# katanin, putative (Tb927.10.1210) in Trypanosoma brucei [Tb927.10.1210:mRNA-p1]

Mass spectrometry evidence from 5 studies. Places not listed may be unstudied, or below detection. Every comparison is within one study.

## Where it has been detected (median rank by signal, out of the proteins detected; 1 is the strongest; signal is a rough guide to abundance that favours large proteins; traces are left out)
  cultured cells; no. 1700 of 3700 (4 studies, 940 to 1800)
  bloodstream form; no. 1800 of 3900 (1 study)

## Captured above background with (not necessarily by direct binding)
  streptavidin pull-downs from Trypanosoma brucei bloodstream forms | CARP3-BirA* proximity labelling vs control | quantified only in CARP3-BirA* (n=3)